**Drosophila melanogaster l(2)06496 CG9893 protein**

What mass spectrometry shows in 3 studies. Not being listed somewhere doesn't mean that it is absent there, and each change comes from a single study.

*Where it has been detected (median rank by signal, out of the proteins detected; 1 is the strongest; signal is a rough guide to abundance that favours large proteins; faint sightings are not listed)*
- S2R+ cells	#1200 of 4200 (1 study)
- whole body	#1800 of 3100 (1 study)
- head	#2900 of 5300 (1 study)